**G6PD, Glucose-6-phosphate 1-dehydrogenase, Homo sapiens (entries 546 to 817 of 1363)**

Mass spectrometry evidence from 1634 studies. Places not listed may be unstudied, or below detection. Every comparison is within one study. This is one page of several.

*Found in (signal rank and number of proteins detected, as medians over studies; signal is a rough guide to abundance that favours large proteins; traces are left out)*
* HPB-ALL cells: rank 540 of 3200 (1 study)
* Capan-2 cells: rank 460 of 2400 (3 studies, 430 to 920)
* Burkitt lymphoma tumor: rank 660 of 4900 (1 study)
* CD34+ bone marrow cells: rank 610 of 4100 (1 study)
* AML cells: rank 730 of 5800 (4 studies, 590 to 910)
* ME-1 cells: rank 730 of 5800 (1 study)
* embryo: rank 330 of 1200 (1 study)
* QBI-293 cells: rank 800 of 7000 (1 study)
* K029A cells: rank 780 of 6600 (1 study)
* oral squamous cell carcinoma: rank 650 of 4600 (1 study)
* iPSC-derived cardiac cells: rank 800 of 6800 (1 study)
* induced neurons: rank 740 of 5900 (5 studies, 290 to 1000)
* olfactory mucosa: rank 560 of 3300 (1 study)
* CuFi-5 cells: rank 590 of 3700 (1 study)
* alveoli: rank 360 of 1400 (1 study)
* lung alveoli: rank 400 of 1700 (1 study)
* MNT-1 cells: rank 740 of 5800 (2 studies, 570 to 910)
* H9 embryonic stem cells: rank 660 of 4600 (1 study)
* HGEK-16 gingival keratinocytes (Homo sapiens with Aggregatibacter aphrophilus): rank 560 of 3300 (1 study)
* saliva: rank 270 of 770 (11 studies, middle half 200 to 370)
* iPSC-derived neural stem cells (Homo sapiens with Zika virus): rank 380 of 1500 (1 study)
* HCC827 cells: rank 650 of 4500 (2 studies, 88 to 1200)
* synovial fibroblasts: rank 630 of 4100 (2 studies, 180 to 1100)
* sensorimotor cortex: rank 560 of 3200 (1 study)
* Huh7 cells: rank 820 of 6900 (13 studies, middle half 530 to 1100)
* NCI-H23 cells: rank 730 of 5400 (2 studies, 550 to 900)
* adipose tissue mast cells: rank 540 of 3000 (1 study)
* ovarian carcinoma: rank 660 of 4400 (1 study)
* brain: rank 680 of 4700 (5 studies, 460 to 1400)
* brainstem: rank 630 of 4000 (1 study)
* medulloblastoma tumor: rank 910 of 8300 (1 study)
* CD3+ T cells: rank 560 of 3100 (1 study)
* wound fluid: rank 280 of 750 (1 study)
* MAST109 cells: rank 940 of 8700 (1 study)
* Huh7 cells (Homo sapiens with Severe acute respiratory syndrome coronavirus 2): rank 780 of 5900 (2 studies, 410 to 1100)
* colorectal tumor: rank 640 of 4000 (5 studies, 540 to 970)
* substantia nigra: rank 720 of 5000 (2 studies, 690 to 740)
* Huh7 cells (Homo sapiens with SARS coronavirus): rank 820 of 6500 (1 study)
* pancreatic tumor stroma: rank 440 of 1900 (1 study)
* UPMM2 cells: rank 560 of 3000 (1 study)
* meningioma: rank 410 of 1600 (2 studies, 320 to 490)
* epidermal keratinocytes: rank 550 of 2900 (3 studies, 380 to 1400)
* HMy2.C1R cells: rank 900 of 7700 (1 study)
* RKO cells: rank 740 of 5200 (9 studies, middle half 560 to 940)
* olfactory neuroepithelial cells: rank 550 of 2900 (1 study)
* cultured breast cell line: rank 860 of 6900 (1 study)
* OSU-CLL cells: rank 300 of 840 (1 study)
* visceral adipose tissue: rank 490 of 2300 (3 studies, 440 to 500)
* HGEK-16 gingival keratinocytes (Homo sapiens with Aggregatibacter aphrophilus with Aggregatibacter actinomycetemcomitans): rank 600 of 3300 (1 study)
* gastric tumor stroma: rank 410 of 1500 (1 study)
* skin: rank 610 of 3400 (11 studies, middle half 420 to 830)
* craniopharyngioma: rank 630 of 3600 (1 study)
* NUGC-4 cells: rank 510 of 2300 (1 study)
* A2780 cells: rank 820 of 6100 (4 studies, 540 to 960)
* WaGa cells (Homo sapiens with Merkel cell polyomavirus): rank 680 of 4200 (1 study)
* 293T cells (Homo sapiens with Severe acute respiratory syndrome coronavirus 2): rank 920 of 7600 (1 study)
* 92-1 cells: rank 580 of 2900 (1 study)
* medulloblastoma: rank 930 of 7700 (2 studies, 870 to 990)
* blood: rank 330 of 950 (3 studies, 320 to 360)
* induced pluripotent stem cells: rank 890 of 7000 (20 studies, middle half 700 to 1100)
* Ramos cells: rank 720 of 4500 (5 studies, 500 to 1100)
* A1847 cells: rank 710 of 4400 (1 study)
* glioblastoma: rank 630 of 3400 (8 studies, middle half 160 to 660)
* iPSC-derived retinal pigment epithelium: rank 940 of 7600 (1 study)
* LUHMES cells: rank 740 of 4700 (2 studies, 490 to 990)
* kidney tubules: rank 760 of 5000 (1 study)
* MIA PaCa-2 cells: rank 770 of 5100 (11 studies, middle half 570 to 880)
* jejunal mucosa: rank 870 of 6400 (1 study)
* fibroblasts (Homo sapiens with Human betaherpesvirus 5): rank 900 of 6900 (1 study)
* 293T cells: rank 800 of 5400 (2 studies, 660 to 930)
* olfactory bulb: rank 600 of 3000 (2 studies, 550 to 650)
* MKL-1 cells (Homo sapiens with Merkel cell polyomavirus): rank 680 of 3900 (1 study)
* kidney tubulointerstitium: rank 900 of 6800 (1 study)
* decidua: rank 480 of 1900 (1 study)
* SUIT-2 cells: rank 530 of 2300 (2 studies, 460 to 600)
* KG-1a cells: rank 850 of 6000 (1 study)
* nucleus pulposus: rank 320 of 830 (1 study)
* iris: rank 580 of 2800 (1 study)
* cardiac microtissue: rank 640 of 3300 (1 study)
* prefrontal cortex: rank 790 of 5100 (2 studies, 360 to 1200)
* TIG-3 cells: rank 900 of 6700 (1 study)
* HL-60 cells: rank 750 of 4600 (6 studies, 480 to 1800)
* UT-7 cells: rank 850 of 5900 (1 study)
* SUP-T1 cells: rank 580 of 2700 (2 studies, 280 to 880)
* OCI-AML3 cells: rank 800 of 5100 (2 studies, 610 to 1000)
* adipose-derived stem cells: rank 630 of 3100 (1 study)
* honeycomb cyst airway: rank 680 of 3500 (1 study)
* MSTO-211H spheroids: rank 220 of 360 (1 study)
* HMC3 cells: rank 1000 of 8100 (2 studies, 380 to 1700)
* HEK293T cells: rank 820 of 5100 (48 studies, middle half 640 to 1100)
* femoral artery: rank 690 of 3600 (1 study)
* NBL-S cells: rank 720 of 3900 (1 study)
* liver spheroids: rank 880 of 5900 (1 study)
* pancreatic ductal adenocarcinoma xenograft (Homo sapiens with Mus musculus): rank 610 of 2800 (1 study)
* hair shaft: rank 240 of 440 (2 studies, 220 to 260)
* HEL cells: rank 860 of 5500 (1 study)
* H1299 cells: rank 990 of 7300 (3 studies, 530 to 1100)
* fibroblastic foci: rank 520 of 2000 (2 studies, 500 to 540)
* mature scar: rank 440 of 1400 (1 study)
* 143B cells: rank 790 of 4500 (1 study)
* intestine: rank 600 of 2600 (1 study)
* exocrine pancreas parenchyma: rank 580 of 2500 (1 study)
* ES-2 cells: rank 830 of 4800 (1 study)
* cancer cell lines: rank 1000 of 6900 (2 studies, 390 to 1600)
* pluripotent stem cells: rank 900 of 5600 (1 study)
* MOLM-13 cells: rank 840 of 4800 (4 studies, 480 to 1200)
* SW1463 cells: rank 1100 of 8600 (1 study)
* dermis: rank 600 of 2500 (2 studies, 520 to 680)
* KM12C cells: rank 990 of 6800 (1 study)
* cerebral organoids: rank 890 of 5400 (9 studies, middle half 720 to 1000)
* small airway: rank 620 of 2600 (1 study)
* urinary bladder: rank 680 of 3100 (2 studies, 660 to 700)
* TT cells: rank 1100 of 8100 (1 study)
* T-ALL cells: rank 840 of 4800 (2 studies, 710 to 980)
* tear fluid and conjunctival cells: rank 400 of 1100 (1 study)
* RD cells (Homo sapiens with Enterovirus A71): rank 630 of 2600 (1 study)
* HMEC-1 cells: rank 710 of 3300 (1 study)
* telencephalic organoids: rank 950 of 5900 (1 study)
* occipital artery: rank 800 of 4200 (1 study)
* HGEK-16 gingival keratinocytes: rank 700 of 3100 (1 study)
* pheochromocytoma cells: rank 760 of 3600 (1 study)
* intestinal organoid monolayers (Homo sapiens with microbial community): rank 1000 of 6300 (1 study)
* premotor cortex: rank 770 of 3700 (1 study)
* 451Lu cells: rank 800 of 4000 (1 study)
* KMS-34 cells: rank 860 of 4700 (1 study)
* cartilage: rank 320 of 620 (1 study)
* SK-N-BE(2) cells: rank 1000 of 6600 (2 studies, 590 to 1500)
* MEL202 R625G-DEG cells: rank 1100 of 7900 (1 study)
* OVCAR-8 cells: rank 990 of 6000 (3 studies, 780 to 1100)
* HaCaT cells (Homo sapiens with Human alphaherpesvirus 1): rank 970 of 5800 (1 study)
* cerebral cortex: rank 960 of 5500 (5 studies, 890 to 1100)
* adrenal medulla: rank 640 of 2400 (1 study)
* conventional CD4+ T cells: rank 710 of 3000 (1 study)
* bronchoalveolar lavage fluid: rank 560 of 1800 (5 studies, 260 to 630)
* HEK293 cells: rank 970 of 5500 (51 studies, middle half 660 to 1200)
* iPSC-derived midbrain dopaminergic neurons: rank 1100 of 6800 (2 studies)
* cerebral arteries: rank 270 of 430 (1 study)
* pancreatic neuroendocrine neoplasm: rank 1100 of 7000 (1 study)
* breast: rank 670 of 2600 (5 studies, 380 to 810)
* BT40 cells: rank 890 of 4600 (1 study)
* HBLAK cells: rank 640 of 2400 (1 study)
* HSC-6 cells: rank 750 of 3200 (1 study)
* tonsil: rank 790 of 3600 (2 studies, 560 to 1000)
* hepatocyte-like cells: rank 760 of 3300 (1 study)
* trigeminal ganglion: rank 630 of 2300 (1 study)
* HEK293A cells: rank 880 of 4400 (1 study)
* SEM cells: rank 1200 of 8100 (1 study)
* neuroblastoma cells: rank 530 of 1600 (3 studies, 350 to 870)
* mitral valve: rank 730 of 3000 (1 study)
* retinal pigment epithelium: rank 1100 of 7100 (1 study)
* tumor interstitial fluid: rank 640 of 2200 (1 study)
* hepatic progenitor cells: rank 780 of 3400 (1 study)
* sperm: rank 780 of 3300 (8 studies, middle half 680 to 990)
* midbrain organoids: rank 890 of 4400 (2 studies, 840 to 950)
* DAOY cells: rank 1000 of 5900 (2 studies, 730 to 1400)
* OCI cells: rank 730 of 2900 (1 study)
* white matter: rank 760 of 3100 (4 studies, 330 to 890)
* OMM2.5 cells: rank 800 of 3400 (1 study)
* Huh-7 Lunet cells: rank 710 of 2700 (1 study)
* regulatory T cells: rank 770 of 3100 (1 study)
* KYSE-270 cells: rank 1300 of 8300 (1 study)
* stem cell-derived islets: rank 950 of 4700 (1 study)
* air-liquid interface bronchial epithelial cultures (Homo sapiens with Rhinovirus C): rank 610 of 1900 (1 study)
* iPS cells: rank 810 of 3400 (5 studies, 710 to 920)
* MO3.13 cells: rank 630 of 2000 (3 studies, 580 to 1000)
* stem cell-derived cardiomyocyte aggregates: rank 880 of 4000 (1 study)
* colon mucosa: rank 860 of 3700 (4 studies, 780 to 1000)
* differentiated neural progenitor cells: rank 1100 of 5900 (1 study)
* ChiPS4 cells: rank 880 of 3900 (1 study)
* PeTa cells: rank 860 of 3700 (1 study)
* embryonic stem cells: rank 1200 of 7100 (6 studies, 560 to 2300)
* synovial fluid: rank 310 of 490 (1 study)
* tumor: rank 1100 of 6200 (1 study)
* hippocampus: rank 920 of 4200 (3 studies, 690 to 1100)
* OPM-2 cells: rank 1300 of 8100 (1 study)
* HK-2 cells: rank 970 of 4600 (2 studies)
* ileum: rank 850 of 3500 (1 study)
* iPSC-derived cortical neurons: rank 1100 of 5500 (2 studies)
* bone marrow reticulocytes: rank 600 of 1700 (1 study)
* frontal cortex: rank 860 of 3500 (6 studies, 560 to 1300)
* skin tumor: rank 1200 of 6500 (1 study)
* LNCaP-abl cells: rank 630 of 1900 (1 study)
* brainstem organoids: rank 800 of 3000 (1 study)
* MM.1S cells: rank 1100 of 5600 (8 studies, middle half 880 to 1300)
* temporal cortex: rank 1000 of 4800 (2 studies, 870 to 1200)
* T-REx-293 cells: rank 1200 of 7100 (2 studies, 820 to 1700)
* colon: rank 970 of 4300 (8 studies, middle half 820 to 1200)
* NT2-D1 cells: rank 1000 of 4800 (1 study)
* lymph node: rank 660 of 2000 (1 study)
* induced hepatocytes: rank 1100 of 5900 (1 study)
* LPS141 cells: rank 1200 of 6600 (1 study)
* PEO1 cells: rank 1200 of 6300 (1 study)
* pluripotent stem cell-derived neurons: rank 950 of 4100 (1 study)
* SK-N-BE(2)-C cells: rank 1000 of 4700 (1 study)
* dental plaque (microbial community with Homo sapiens): rank 750 of 2500 (1 study)
* LP-1 cells: rank 1400 of 8100 (1 study)
* subcutaneous adipose tissue: rank 840 of 3100 (4 studies, 450 to 1500)
* KM12SM cells: rank 1200 of 6700 (1 study)
* UPMM3 cells: rank 870 of 3200 (1 study)
* colon goblet cells: rank 1300 of 6800 (1 study)
* metastatic tumor: rank 700 of 2100 (1 study)
* thyroid: rank 680 of 1900 (3 studies, 370 to 760)
* gingiva: rank 580 of 1400 (1 study)
* HFE145 cells: rank 760 of 2400 (1 study)
* right atrium: rank 1100 of 5200 (2 studies, 1000 to 1200)
* colon organoids: rank 900 of 3300 (3 studies, 410 to 1100)
* double-positive cells: rank 1200 of 5800 (1 study)
* OV231 cells: rank 1300 of 7200 (1 study)
* iPSC-derived cardiomyocyte differentiation culture: rank 1000 of 4400 (1 study)
* bone marrow-derived mesenchymal stromal cells: rank 400 of 650 (1 study)
* kidney: rank 950 of 3600 (6 studies, 660 to 1300)
* jejunal enterocytes: rank 1300 of 6200 (1 study)
* cerebellum: rank 980 of 3700 (5 studies, 750 to 2500)
* aortic valve: rank 1000 of 3800 (1 study)
* myocardium: rank 860 of 2800 (1 study)
* nasal mucosa: rank 1000 of 4000 (1 study)
* lung airway cells: rank 620 of 1500 (1 study)
* BE(2)-C cells: rank 1200 of 5400 (2 studies, 990 to 1400)
* N/TERT-1 keratinocytes: rank 1400 of 6900 (1 study)
* RH36 cells: rank 1100 of 4300 (1 study)
* neural progenitor cells: rank 1000 of 4000 (6 studies, 160 to 1200)
* spleen: rank 930 of 3200 (1 study)
* brain parenchyma: rank 400 of 570 (1 study)
* medulla oblongata: rank 900 of 2900 (1 study)
* cervical squamous cell carcinoma cells: rank 1300 of 6300 (1 study)
* glomeruli: rank 1100 of 4000 (2 studies, 1000 to 1100)
* abdominal aorta: rank 410 of 600 (1 study)
* ascending colon: rank 800 of 2300 (1 study)
* D283 Med cells: rank 1700 of 9600 (1 study)
* temporal artery: rank 1100 of 4200 (1 study)
* VL-17A cells: rank 1300 of 6100 (1 study)
* SK-N-BE(2) cells (Homo sapiens with Human alphaherpesvirus 3): rank 1300 of 5600 (1 study)
* neurons: rank 1300 of 5800 (1 study)
* rectal cancer: rank 1100 of 4000 (1 study)
* amniotic fluid cells: rank 890 of 2700 (1 study)
* exocrine pancreas: rank 1300 of 5800 (2 studies, 1300 to 1400)
* semen: rank 740 of 1800 (1 study)
* prostate: rank 880 of 2500 (3 studies, 720 to 1500)
* chorionic villi: rank 680 of 1500 (1 study)
* sural nerve: rank 530 of 920 (1 study)
* kidney cortex: rank 980 of 3100 (3 studies, 450 to 1400)
* BPH1 cells: rank 700 of 1600 (1 study)
* H1688 cells: rank 820 of 2200 (1 study)
* left atrial appendage: rank 820 of 2200 (1 study)
* iPSC-derived dopaminergic neurons: rank 1700 of 8800 (1 study)
* ovary: rank 1100 of 3600 (2 studies, 870 to 1300)
* kidney organoids: rank 1100 of 3800 (2 studies, 1100 to 1200)
* AMO-1 cells: rank 1100 of 3900 (2 studies, 950 to 1300)
* teratoma: rank 1100 of 3400 (1 study)
* glioblastoma tumor: rank 1000 of 3100 (1 study)
* infected red blood cells (Plasmodium falciparum with Homo sapiens): rank 790 of 1900 (1 study)
* transplanted colon organoids: rank 1200 of 4700 (1 study)
* Huh7 xenograft tumor (Homo sapiens with Mus musculus): rank 1200 of 4400 (1 study)
* ACH-3P cells: rank 930 of 2600 (1 study)
* bronchoalveolar lavage fluid (Homo sapiens with Severe acute respiratory syndrome coronavirus 2): rank 490 of 720 (1 study)
* CHME3 cells: rank 1100 of 3800 (1 study)
* left atrium: rank 1300 of 5300 (1 study)
* neural stem cell spheroids: rank 950 of 2600 (1 study)
* iPSC-derived cardiomyocytes: rank 1400 of 6000 (7 studies, 670 to 4000)
* epidermis: rank 850 of 2100 (4 studies, 230 to 1200)
* LM2 cells: rank 1600 of 7400 (1 study)
* colorectal adenoma: rank 1300 of 5200 (2 studies, 1300 to 1400)
* differentiated SH-SY5Y cells: rank 680 of 1300 (1 study)
* Expi293F cells: rank 1100 of 3400 (1 study)
* skin dermal-epidermal junction: rank 570 of 920 (1 study)
* HEK293T cells (Homo sapiens with Severe acute respiratory syndrome coronavirus 2): rank 1400 of 5200 (1 study)
* vertebral bone marrow: rank 530 of 760 (1 study)
* bone marrow plasma cells: rank 1300 of 4900 (2 studies, 620 to 2100)
* iPSC-derived midbrain progenitor cells: rank 1600 of 6700 (1 study)
* cortical neurons: rank 900 of 2200 (1 study)
* hippocampal graft (Homo sapiens with Mus musculus): rank 1700 of 7600 (1 study)
* temporal lobe: rank 1200 of 3800 (1 study)